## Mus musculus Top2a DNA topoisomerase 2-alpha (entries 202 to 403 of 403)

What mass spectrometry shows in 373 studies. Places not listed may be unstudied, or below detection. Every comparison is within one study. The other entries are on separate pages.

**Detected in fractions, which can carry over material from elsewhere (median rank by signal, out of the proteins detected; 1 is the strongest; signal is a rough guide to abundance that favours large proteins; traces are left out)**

pachytene/diplotene/diakinesis spermatocytes, chromatin  rank 59 of 2000 (1 study)
pluripotent stem cells, chromatin  rank 100 of 5600 (1 study)
embryonic stem cells, ribosome-associated proteins  rank 98 of 730 (1 study)
cytotoxic T cells, extracellular vesicles  rank 150 of 1500 (1 study)
MH-S cells, extracellular vesicles  rank 260 of 4300 (1 study)
cytotoxic T cells, culture medium  rank 140 of 1000 (1 study)
pancreas, soluble fraction  rank 280 of 4000 (1 study)
embryonic stem cells, ribosome pellet  rank 120 of 730 (1 study)
stem cells, chromatin  rank 340 of 4300 (1 study)
neocortex, 80S ribosomes  rank 250 of 2200 (1 study)
T-cell blasts, exosomes  rank 300 of 3100 (1 study)
neocortex, polysomes  rank 240 of 2000 (1 study)
RAW264.7 cells, phagosomes  rank 320 of 2800 (1 study)
Neuro-2a cells, insoluble fraction  rank 180 of 800 (1 study)
embryonic tissues, ribosomes  rank 160 of 570 (1 study)
induced regulatory T cells, cell surface  rank 370 of 2400 (1 study)
embryonic stem cells, cytosol  rank 460 of 3300 (1 study)
E0771 LM2 cells, plasma membrane  rank 590 of 3300 (1 study)
C2C12 cells, nucleus  rank 1000 of 5800 (1 study)
SCLC cells, extracellular vesicles  rank 670 of 2300 (1 study)
T-cell blasts, T-cell immunological synaptosomes  rank 860 of 3300 (1 study)
mesothelial cells, membranes  rank 1700 of 6000 (1 study)
bone marrow, cytoplasm  rank 2100 of 8000 (1 study)

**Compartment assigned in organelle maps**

nucleus  RAW264.7 cells

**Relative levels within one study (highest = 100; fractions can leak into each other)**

blastocyst 100, morula 35, 4-cell embryo 4, 8-cell embryo 3
intestinal crypt (Paneth cell-enriched) 100, intestinal smooth muscle 20, intestinal villus 16
blastocyst 100, morula 47, 8-cell embryo 41, 4-cell embryo 15, down to late 1-cell embryo 10
BV-2 cells 100, cultured microglia 1, microglia 1
fractions of neural stem cells: nucleus 100, cytosol 4, whole 2
cerebellum 100, olfactory bulb 68, hippocampus 38, frontal cortex 38, down to tectum 30
fractions of 4T1 cells: small extracellular vesicles 100, blebbisomes 42, large extracellular vesicles 40, 2800 g pellet 27, down to motile vesicles 7

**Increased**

mouse oocytes and preimplantation embryos; 8-cell embryo vs 4-cell embryo: 2.7-fold (n=3)
primary B cells from mouse lymph nodes, activated in culture; LPS + IL-4 stimulation vs naive: 500-fold (n=3)
primary B cells from mouse lymph nodes; activated vs naive: 8.1-fold (n=3)
B cells purified from lymph nodes of adult C57BL/6 mice; anti-CD40 (40 h) vs naive: 1.9-fold (n=3)
B cells purified from lymph nodes of adult C57BL/6 mice; anti-CD40 + IL-4 (40 h) vs naive: 5.2-fold (n=3)
B cells purified from lymph nodes of adult C57BL/6 mice; anti-IgM (40 h) vs naive: 5.3-fold (n=3)
B cells purified from lymph nodes of adult C57BL/6 mice; anti-IgM + anti-CD40 (40 h) vs naive: 6.3-fold (n=3); this study has 2 more such comparisons
blastocysts from C57BL/6J female x PWK/PhJ male mice, cultured in vitro from 8-cell embryos vs full-grown oocytes of C57BL/6J female mice; blastocyst vs full-grown oocyte: 120-fold (n=2)
20,000×g organelle pellet of bone marrow-derived macrophages from mice; Spg11 knockout vs wild type, both after LPS priming and intracellular LPS: 1.7-fold (n=4)
flow-sorted bone marrow neutrophils of adult mice; Candida albicans infection (5 days) vs PBS injection: 3.2-fold (n=3)
C2C12 mouse myotubes; T-cadherin siRNA vs control siRNA: 2.5-fold (n=4)
activated OT-1 CD8 T cells expanded in culture from mouse lymph nodes, fixed and sorted by cell cycle phase; late G1 (high phospho-Rb) vs G0/early G1 (low phospho-Rb): 1.6-fold (n=3)
CD8+ T cells from wild-type mice; CD3/CD28 stimulation for 48 h vs not stimulated, Foxk1 knockout: 26-fold (n=4)
EpCAM+ colonic epithelial cells sorted from distal colon of C57BL/6 mice; wild-type C. rodentium-attached cells (6 dpi) vs uninfected: 1.7-fold (n=3)
EpCAM+ colonic epithelial cells sorted from distal colon of C57BL/6 mice; CRM12 C. rodentium-attached cells (6 dpi) vs uninfected: 1.8-fold (n=3)
conditioned Opti-MEM medium (secretome) of doxycycline-induced Cas9 mouse embryonic fibroblasts; Dmxl1 and Dmxl2 double knockout vs control sgRNA: quantified only in Dmxl1/2 DKO (n=5)
mouse embryonic stem cells (E14TG2a) differentiated towards epiblast-like cells; 48 h of epiblast-like cell induction vs untreated: 1.8-fold (n=4)
mouse embryonic stem cells (E14TG2a) differentiated towards epiblast-like cells; 72 h of epiblast-like cell induction vs untreated: 1.5-fold (n=4)
chromatin purified by SPACE from 46C mouse embryonic stem cells; 2i + LIF medium vs serum + LIF medium: 1.5-fold (n=2)
ribosome-associated proteins enriched by RAPIDASH from mouse E14 embryonic stem cells vs ribosome-containing sucrose cushion pellet from mouse E14 embryonic stem cells; RAPIDASH eluate vs sucrose cushion pellet: 1.4-fold (n=3)
epiblast-like cells differentiated for 48 h from mouse J1 embryonic stem cells vs naive mouse J1 embryonic stem cells cultured in 2i/LIF; epiblast-like cells (48 h differentiation) vs naive embryonic stem cells, both wild type: 1.6-fold (n=3)
RNA-crosslinked protein interface fraction (OOPS) of mouse iKras pancreatic ductal adenocarcinoma cells; Kras G12D induction (doxycycline 24 h) vs uninduced: 3-fold (n=6)
organic phase (non-RNA-bound) protein fraction (OOPS) of mouse iKras pancreatic ductal adenocarcinoma cells; Kras G12D induction (doxycycline 24 h) vs uninduced: 2.4-fold (n=8)
mouse iKras pancreatic ductal adenocarcinoma cells; Kras G12D induction (doxycycline 24 h) vs uninduced: 3.5-fold (n=2)
intestinal epithelial cells isolated from the colon of mice; wild-type Citrobacter rodentium infection vs uninfected: 2.7-fold (n=2)
isolated glomeruli of mice; anti-THSD7A IgG vs control IgG, in wild-type mice: 2-fold (n=7)
Lin-negative leukemia stem cells sorted from spleens of leukemic mice; Slc6a6 (TauT) knockout vs wild type: 1.6-fold (n=5)
liver of mice; CDAHFD vs regular chow: quantified only in CDAHFD (n=6)
liver of male C57BL/6 mice; CCl4 vs olive oil control: 4-fold (n=3)
liver of LAP-tTA/tetO-MYC mice; MYC-driven hepatocellular carcinoma (MYC on) vs normal liver (MYC off): 1.8-fold (n=9)
lung tissue of mice; bleomycin vs saline, in Vcan heterozygous mice: quantified only in Vcan+/- bleomycin (n=3)
lung of adult C57BL/6J mice; bleomycin (21 days) vs PBS, in wild type: 1.3-fold (n=3)
macrophages differentiated in culture from mouse Hoxb8 progenitors with M-CSF; LPS (100 ng/ml, 24 h) vs untrained: 3-fold (n=4)
macrophages differentiated in culture from mouse Hoxb8 progenitors with M-CSF; poly(I:C) (10 µg/ml, 24 h) vs untrained: 3.6-fold (n=4)
mouse oocytes and pre-implantation embryos, zona pellucida removed; morula vs 8-cell embryo: 12-fold (n=2)
FACS-sorted naive CD4 T cells from mouse lymph nodes; Cmtr1 conditional knockout vs control: 1.8-fold (n=3)
pancreas of mice; cerulein-induced acute pancreatitis vs sham: 1.7-fold (n=6)
preosteoclasts derived from mouse bone marrow cells cultured with M-CSF; RANKL vs no RANKL, both with M-CSF and arginine: 2-fold (n=4)
sorted male germ cells from mouse testis; zygotene vs leptotene spermatocytes: 2.2-fold (n=3)
flow-sorted splenic CD4+ T cells from Plasmodium chabaudi-infected mice at day 6 of infection; activated (CD11a-positive) vs control (CD11a-negative) CD4+ T cells, in wild-type mice: 2.7-fold (n=3)
flow-sorted splenic CD4+ T cells from Plasmodium chabaudi-infected mice at day 6 of infection; activated (CD11a-positive) vs control (CD11a-negative) CD4+ T cells, in P2rx7 knockout mice: 5-fold (n=3)

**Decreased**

secreted proteins in concentrated culture supernatant of mouse 9091 pancreatic cancer cells; trametinib plus nintedanib (3 days) vs untreated: quantified only in 9091 control (n=3)
secreted proteins in concentrated culture supernatant of mouse 9091 pancreatic cancer cells; trametinib plus nintedanib (7 days) vs untreated: quantified only in 9091 control (n=3)
splenic B cells from Cd23-cre mice activated for 24 h on CD40L-expressing feeder cells with IL-4; Eif4a1 knockout vs wild type: 2.1-fold (n=3)
primary B cells from mouse lymph nodes, activated in culture; rapamycin vs no rapamycin, both with anti-IgM + anti-CD40 + IL-4: 6.9-fold (n=3)
primary B cells from mouse lymph nodes; MYCi361 vs untreated, both activated: 5.1-fold (n=3)
splenic CD23+ B cells from mice, purified and stimulated in vitro; TLR9 ligand added vs none, in Rock1 knockout B cells stimulated with anti-IgM and anti-CD40: 1.3-fold (n=4)
mouse Ba/F3 cells expressing FLT3-ITD with the insertion in the juxtamembrane domain; quizartinib (24 h) vs untreated: 3-fold (n=4)
mouse Ba/F3 cells expressing FLT3-ITD with the insertion in the tyrosine kinase domain; quizartinib (24 h) vs untreated: 2.8-fold (n=4)
subcellular fractions of mouse Ba/F3 cells expressing FLT3-ITD in the juxtamembrane domain; midostaurin (100 nM, 24 h) vs untreated: 2.8-fold (n=3)
mouse brain endothelial bEnd.3 cells; 5 uM corticosterone (24 h) vs medium control: 1.7-fold (n=5)
bone marrow-derived macrophages differentiated in vitro with M-CSF from C57BL/6J mice; LPS (10 ng/ml, 24 h) vs untreated: 6-fold (n=4)
cultured Kras-driven mouse cancer cells (PMXS vector control line); 24 h starvation vs untreated: 1.3-fold (n=3)
anti-CD3-activated CD8 T cells from spleens of OT-I/Cas9 mice, expanded in culture; AGN192403 vs vehicle: 1.5-fold (n=3)
decellularized extracellular matrix of colon from mice; DSS colitis day 10 vs healthy: 1.7-fold (n=5)
decellularized extracellular matrix of colon from mice; DSS colitis day 80 vs healthy: 2.4-fold (n=5)
EpCAM+ colonic epithelial cells sorted from distal colon of C57BL/6 mice; C. rodentium-attached vs non-attached cells, wild-type infection at 6 dpi: 2.8-fold (n=3)
EpCAM+ colonic epithelial cells sorted from distal colon of C57BL/6 mice; C. rodentium-attached vs non-attached cells, CRM12 infection at 6 dpi: 1.9-fold (n=3)
cultured mouse cells with mutant ZNG1 vs cultured mouse cells with wild-type ZNG1; ZNG1 mutant vs wild type, both with Beng50: 4.8-fold (n=4)
mouse EPP2 pancreatic cancer cells with doxycycline-induced Cas9; 50 nM rapamycin (40 h) vs DMSO in Ctu1 knockout cells: 1.9-fold (n=5)
mouse EPP2 pancreatic cancer cells with doxycycline-induced Cas9; 50 nM rapamycin (40 h) vs DMSO in Elp3 knockout cells: 1.9-fold (n=5)
mouse embryonic stem cell-derived gastruloids; 96 h vs 0 h: 1.6-fold (n=3)
mouse embryonic stem cell-derived gastruloids; 120 h vs 0 h: 1.7-fold (n=3)
neutrophils differentiated from mouse Hoxb8 cells for 4 days vs mouse Hoxb8 cell-derived progenitors, before differentiation; day 4 neutrophils vs day 0 progenitors, control cells: 2.6-fold (n=3)
mini-gut organoids grown from mouse Lgr5+ intestinal stem cells in Matrigel; differentiated enterocyte-like state (Wnt inhibition with IWP-2) vs crypt-like state (Wnt stimulation with CHIR99021): 4.8-fold (n=3)
mini-gut organoids grown in Matrigel from mouse Lgr5+ intestinal stem cells; differentiated (Wnt inhibition, IWP-2) vs crypt-like (Wnt stimulation, CHIR99021): 4.8-fold (n=3)
J774.2 mouse macrophage cells; Mycobacterium tuberculosis infection (MOI 5, 24 h) vs uninfected: 3.1-fold (n=3)
kidney of C57BL/6J mice; 4 weeks vs 1 week of age: 5.3-fold (n=10)
liver of male C57BL/6 mice; NPLC0393 vs no NPLC0393, both with CCl4: 3.9-fold (n=3)
liver of C57BL/6J mice; 4 weeks vs 1 week of age: 4.4-fold (n=10)
liver of mice; Suox knockout vs wild type: 1.7-fold (n=5)
distant normal liver tissue of mice with hepatocellular carcinoma; HCC recurrence vs no recurrence: 1.7-fold (n=7)
quiescent primary lung fibroblasts from mice, grown to confluence in culture; 450 mOsm/l medium vs 350 mOsm/l control, both at 37 °C: 1.5-fold (n=2)
quiescent primary lung fibroblasts from mice, grown to confluence in culture; 32 °C vs 37 °C, both in 350 mOsm/l medium: 1.9-fold (n=2)
mouse macrophages in culture; Neisseria OMVs (50 µg/mL, 24 h) vs PBS: 3.4-fold (n=3)
cultured primary mouse mast cells; IL-4 vs untreated: 2.1-fold (n=4)
cultured primary mouse mast cells; IgE and IL-4 vs untreated: 2.5-fold (n=4)
cultured primary mouse mast cells; IgE and IL-33 vs untreated: 1.7-fold (n=4)
cultured primary mouse mast cells; IL-4 and IL-33 vs untreated: 2.1-fold (n=4)
cultured primary mouse mast cells; IgE, IL-4 and IL-33 vs untreated: 2.8-fold (n=4)
oocyte-like cells (mini-oocytes) induced in culture from mouse embryonic stem cells vs fully grown oocytes collected from ovaries of mice; 4F mini-oocytes (day 21) vs in vivo fully grown oocytes: 7.5-fold (n=3)
oocyte-like cells (mini-oocytes) induced in culture from mouse embryonic stem cells vs fully grown oocytes collected from ovaries of mice; 8F mini-oocytes (day 21) vs in vivo fully grown oocytes: 2.1-fold (n=3)
neocortex lysate of CD-1 mice; E15.5 vs E14: 2.8-fold (n=3)
neocortex lysate of CD-1 mice; P0 vs E17: 6.3-fold (n=3)
polysome fraction from neocortex of CD-1 mice; E17 vs E15.5: 4.3-fold (n=3)
mouse NIH-3T3 fibroblasts; valinomycin vs vehicle: quantified only in DMSO control (n=3)
NIH3T3 mouse fibroblast stable clones expressing human Erk1; day 3 vs day 1 after plating, wild-type Erk1: 2.6-fold (n=3)
NIH3T3 mouse fibroblast stable clones expressing human Erk1; day 3 vs day 1 after plating, Erk1 R84S: 1.6-fold (n=3)
NIH3T3 mouse fibroblast stable clones expressing human Erk1; day 3 vs day 1 after plating, Erk1 R84H: 1.7-fold (n=3)
preosteoclasts derived from mouse bone marrow cells cultured with M-CSF; recombinant arginase 1 (arginine depletion) vs none, both with RANKL and M-CSF: 3.1-fold (n=4)
primary myoblasts isolated from mouse gastrocnemius muscle and expanded in culture; ERK inhibitor (24 h) vs DMSO: 3.2-fold (n=3)
mouse RAW264.7 macrophage cell line; IFN-γ and LPS (24 h) vs untreated: 2.2-fold (n=3, technical repeats)
RAW264.7-Dox-Cas9 mouse macrophage cells with Cas9 induced by doxycycline; LPS vs untreated, in ROSA control knockout cells: 2.8-fold (n=3)
sorted male germ cells from mouse testis; round spermatids vs late diplotene spermatocytes: 1.9-fold (n=3)
small intestinal crypts of young mice; dietary restriction vs ad libitum feeding: 1.6-fold (n=4)
spleen of C57BL/6J mice; 4 weeks vs 1 week of age: 2.5-fold (n=10)
spleen of C57BL/6J mice; 8 weeks vs 4 weeks of age: 3.1-fold (n=10)
splenic B cells from adult C57BL/6J mice; fluvastatin pre-treatment vs none, both LPS + IL-4 in normal medium: 1.6-fold (n=4)
testes of postnatal day 14 mice; Stra8-Cre Rnu11 (U11 snRNA) knockout vs control: 1.8-fold (n=3)

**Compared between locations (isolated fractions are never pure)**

extracellular vesicles from mouse 4T1 breast cancer cells; MoVes vs small EVs: 12-fold lower (n=3)
extracellular vesicles from mouse 4T1 breast cancer cells; MoVes vs large EVs: 6.1-fold lower (n=3)
Mus musculus bone marrow monocytes; CD11b-high vs CD11b-low precursors, both from control mice: 1.8-fold lower (n=4)
Mus musculus; cerebellum vs frontal cortex: 2.5-fold higher (n=8)
Mus musculus; GFP-positive interneurons vs GFP-negative cells, both from sham mice: 2.5-fold higher (n=6)
fractions of E14 mouse embryonic stem cells; nuclear extract vs cytosolic fraction: 52-fold higher (n=2)
laser-capture microdissected regions of mouse small intestine; crypt region (Paneth cell-enriched) vs villi: 6.3-fold higher (n=3)
laser-capture microdissected regions of mouse small intestine; crypt region (Paneth cell-enriched) vs smooth muscle: 5.2-fold higher (n=3)
Mus musculus; villi vs crypts, both pair-fed: 4.1-fold lower (n=7)
mouse neural stem cells; nucleus vs whole cell input: 66-fold higher (n=4)
mouse neural stem cells; nucleus vs cytosol: 26-fold higher (n=4)
Mus musculus; pDC vs cDC1: 8.2-fold lower (n=4)
Mus musculus; pDC vs cDC2: 8.9-fold lower (n=4)
Mus musculus; preCFU-E vs preMegE, both wild type: 1.6-fold higher (n=3)
Mus musculus; epithelial cell-enriched fraction vs whole jejunum tissue: 2-fold lower (n=9)
Mus musculus T-cell blasts; TIS vs parental cell lysate: 8.5-fold lower (n=3)
Mus musculus T-cell blasts; TIS vs parental cell lysate: 1.8-fold lower (n=3)
Mus musculus T-cell blasts; exosomes vs parental cell lysate: 2.6-fold lower (n=3)

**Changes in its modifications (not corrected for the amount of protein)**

S1105 phosphorylation (Q01320): mouse Ba/F3 pro-B cells expressing JAK2; EPO vs untreated, wild-type JAK2: 3.4-fold higher (n=4)
S1105 phosphorylation (Q01320): mouse Ba/F3 pro-B cells expressing JAK2; ruxolitinib and EPO vs EPO alone, wild-type JAK2: 3.9-fold lower (n=4)
S1211 phosphorylation (Q01320): mouse Ba/F3 pro-B cells expressing JAK2; EPO vs untreated, wild-type JAK2: 2.1-fold higher (n=4)
S1211 phosphorylation (Q01320): mouse Ba/F3 pro-B cells expressing JAK2; ruxolitinib and EPO vs EPO alone, wild-type JAK2: 2.3-fold lower (n=4)
S1211 phosphorylation (Q01320): mouse Ba/F3 cells expressing FLT3-ITD with the insertion in the juxtamembrane domain; quizartinib (24 h) vs untreated: 3.1-fold lower (n=4)
S1211 phosphorylation (Q01320): mouse embryonic stem cells grown in SILAC medium; etoposide (0.5 µM, 4 h) vs untreated: 1.6-fold lower (n=2)
S1211 phosphorylation (Q01320): mouse NIH3T3 cell clones stably expressing human Erk1; day 3 vs day 1 after plating, wild-type Erk1: 3.1-fold lower (n=3)
S1211 phosphorylation (Q01320): mouse NIH3T3 cell clones stably expressing human Erk1; day 3 vs day 1 after plating, Erk1 R84H: 2.6-fold lower (n=3)
S1211 phosphorylation (Q01320): mouse NIH3T3 cell clones stably expressing human Erk1; day 3 vs day 1 after plating, Erk1 R84S: 2.7-fold lower (n=3)
S1239 phosphorylation (Q01320): mouse Ba/F3 pro-B cells expressing JAK2; EPO vs untreated, wild-type JAK2: 2-fold higher (n=4)
S1239 phosphorylation (Q01320): mouse Ba/F3 pro-B cells expressing JAK2; ruxolitinib and EPO vs EPO alone, wild-type JAK2: 2.8-fold lower (n=4)
S1239 phosphorylation (Q01320): mouse embryonic stem cells grown in SILAC medium; etoposide (0.5 µM, 4 h) vs untreated: 2.3-fold lower (n=2)
S1328 phosphorylation (Q01320): mouse Ba/F3 pro-B cells expressing JAK2 V617F; Ybx1 shRNA knockdown vs non-targeting shRNA: 1.8-fold higher (n=4)
S1328 phosphorylation (Q01320): quiescent primary lung fibroblasts from mice, grown to confluence in culture; 32 °C vs 37 °C, both in 350 mOsm/l medium: 1.4-fold lower (n=2)
S1328 and/or S1333 phosphorylation (Q01320): mouse Ba/F3 pro-B cells expressing JAK2; JAK2 V617F vs wild-type JAK2, both untreated: 15-fold higher (n=4)
S1328 and/or S1333 phosphorylation (Q01320): mouse Ba/F3 pro-B cells expressing JAK2; ruxolitinib and EPO vs EPO alone, wild-type JAK2: 7-fold higher (n=4)
S1333 phosphorylation (Q01320): mouse Ba/F3 pro-B cells expressing JAK2 V617F; Ybx1 shRNA knockdown vs non-targeting shRNA: 1.8-fold higher (n=4)
S1333 phosphorylation (Q01320): quiescent primary lung fibroblasts from mice, grown to confluence in culture; 32 °C vs 37 °C, both in 350 mOsm/l medium: 1.3-fold lower (n=2)
S1370 phosphorylation (Q01320): mouse Ba/F3 pro-B cells expressing JAK2; JAK2 V617F vs wild-type JAK2, both untreated: 1.8-fold higher (n=4)
S1370 phosphorylation (Q01320): mouse Ba/F3 pro-B cells expressing JAK2; ruxolitinib and EPO vs EPO alone, wild-type JAK2: 2.7-fold lower (n=4)
S1371 phosphorylation (Q01320): mouse Ba/F3 pro-B cells expressing JAK2; ruxolitinib and EPO vs EPO alone, wild-type JAK2: 3.8-fold lower (n=4)
S1373 phosphorylation (Q01320): mouse Ba/F3 pro-B cells expressing JAK2; JAK2 V617F vs wild-type JAK2, both untreated: 1.5-fold higher (n=4)
S1373 phosphorylation (Q01320): mouse Ba/F3 pro-B cells expressing JAK2; ruxolitinib and EPO vs EPO alone, wild-type JAK2: 3.6-fold lower (n=4)
S1388 phosphorylation (Q01320): mouse Ba/F3 cells expressing FLT3-ITD with the insertion in the juxtamembrane domain; quizartinib (24 h) vs untreated: 4.2-fold lower (n=4)
S1388 phosphorylation (Q01320): liver of mice undergoing partial hepatectomy; 48 h after partial hepatectomy vs before (0 h): 58-fold higher (n=2)
S1388 phosphorylation (Q01320): quiescent primary lung fibroblasts from mice, grown to confluence in culture; 450 mOsm/l medium vs 350 mOsm/l control, both at 37 °C: 1.5-fold lower (n=2)
S1388 phosphorylation (Q01320): mouse NIH3T3 cell clones stably expressing human Erk1; day 3 vs day 1 after plating, Erk1 R84H: 3.6-fold lower (n=3)
S1388 phosphorylation (Q01320): mouse NIH3T3 cell clones stably expressing human Erk1; day 3 vs day 1 after plating, Erk1 R84S: 2.6-fold lower (n=3)
S1419 phosphorylation (Q01320): Erk1-knockout, Erk2-null mouse embryonic stem cells expressing analogue-sensitive Erk2 Q103A and inducible cRAF-ErT2; 4OHT induction of cRAF-ErT2 (2 h) vs non-induced, both with DMSO: 1.7-fold higher (n=3)
S1419 phosphorylation (Q01320): Erk1-knockout, Erk2-null mouse embryonic stem cells expressing analogue-sensitive Erk2 Q103A and inducible cRAF-ErT2; 1-NM-PP1 vs DMSO pretreatment, both with 4OHT induction: 2.4-fold lower (n=3)
S1422 phosphorylation (Q01320): mouse Ba/F3 pro-B cells expressing JAK2; EPO vs untreated, wild-type JAK2: 2.2-fold higher (n=4)
S1422 phosphorylation (Q01320): mouse Ba/F3 pro-B cells expressing JAK2; ruxolitinib and EPO vs EPO alone, wild-type JAK2: 5.3-fold lower (n=4)
S1439 phosphorylation (Q01320): mouse Ba/F3 pro-B cells expressing JAK2; JAK2 V617F vs wild-type JAK2, both untreated: 1.7-fold lower (n=4)
S1439 phosphorylation (Q01320): mouse Ba/F3 pro-B cells expressing JAK2; ruxolitinib and EPO vs EPO alone, wild-type JAK2: 2.8-fold lower (n=4)
S1441 phosphorylation (Q01320): mouse Ba/F3 pro-B cells expressing JAK2; JAK2 V617F vs wild-type JAK2, both untreated: quantified only in WT untreated (n=4)
S1444 phosphorylation (Q01320): mouse Ba/F3 pro-B cells expressing JAK2; JAK2 V617F vs wild-type JAK2, both untreated: quantified only in WT untreated (n=4)
S1444 phosphorylation (Q01320): mouse Ba/F3 pro-B cells expressing JAK2 V617F; Ybx1 shRNA knockdown vs non-targeting shRNA: quantified only in shNT control (n=4)
S1448 phosphorylation (Q01320): Erk1-knockout, Erk2-null mouse embryonic stem cells expressing analogue-sensitive Erk2 Q103A and inducible cRAF-ErT2; 4OHT induction of cRAF-ErT2 (2 h) vs non-induced, both with DMSO: 1.5-fold higher (n=3)
S1521 phosphorylation (Q01320): mouse 3T3-L1 adipocytes differentiated in culture; TNF vs untreated, both unstimulated: 13-fold higher (n=4)
S1521 phosphorylation (Q01320): quiescent primary lung fibroblasts from mice, grown to confluence in culture; 450 mOsm/l medium vs 350 mOsm/l control, both at 37 °C: 1.5-fold lower (n=2)
S4 phosphorylation (Q01320): mouse Ba/F3 cells expressing FLT3-ITD with the insertion in the juxtamembrane domain; quizartinib (24 h) vs untreated: 2.3-fold lower (n=4)
S4 phosphorylation (Q01320): mouse embryonic stem cells grown in SILAC medium; etoposide (0.5 µM, 4 h) vs untreated: 1.8-fold lower (n=2)
S4 phosphorylation (Q01320): quiescent primary lung fibroblasts from mice, grown to confluence in culture; 450 mOsm/l medium vs 350 mOsm/l control, both at 37 °C: 1.9-fold lower (n=2)
S4 phosphorylation (Q01320): quiescent primary lung fibroblasts from mice, grown to confluence in culture; 32 °C vs 37 °C, both in 350 mOsm/l medium: 1.6-fold lower (n=2)
T1245 phosphorylation (Q01320): mouse Ba/F3 pro-B cells expressing JAK2; ruxolitinib and EPO vs EPO alone, wild-type JAK2: 1.9-fold higher (n=4)
T1245 phosphorylation (Q01320): mouse Ba/F3 cells expressing FLT3-ITD with the insertion in the juxtamembrane domain; quizartinib (24 h) vs untreated: 2.2-fold lower (n=4)
T1245 phosphorylation (Q01320): mouse NIH3T3 cell clones stably expressing human Erk1; day 3 vs day 1 after plating, wild-type Erk1: 3.8-fold lower (n=3)
T1245 phosphorylation (Q01320): mouse NIH3T3 cell clones stably expressing human Erk1; day 3 vs day 1 after plating, Erk1 R84H: 2.4-fold lower (n=3)
T1350 phosphorylation (Q01320): mouse Ba/F3 pro-B cells expressing JAK2 V617F; MEK inhibitor vs DMSO: 1.7-fold higher (n=4)
T1350 phosphorylation (Q01320): mouse Ba/F3 cells expressing FLT3-ITD with the insertion in the juxtamembrane domain; quizartinib (24 h) vs untreated: 1.9-fold lower (n=4)
T1350 phosphorylation (Q01320): quiescent primary lung fibroblasts from mice, grown to confluence in culture; 450 mOsm/l medium vs 350 mOsm/l control, both at 37 °C: 1.9-fold lower (n=2)
T1350 phosphorylation (Q01320): BRCA1-deficient KB1P mammary tumours of mice; 15 Gy irradiation vs no irradiation, PARPi-naive tumours: 3-fold higher (n=12)
T1350 phosphorylation (Q01320): mouse NIH3T3 cell clones stably expressing human Erk1; day 3 vs day 1 after plating, wild-type Erk1: 2.6-fold lower (n=3)
T1501 phosphorylation (Q01320): Erk1-knockout, Erk2-null mouse embryonic stem cells expressing analogue-sensitive Erk2 Q103A and inducible cRAF-ErT2; 4OHT induction of cRAF-ErT2 (2 h) vs non-induced, both with DMSO: 1.4-fold higher (n=3)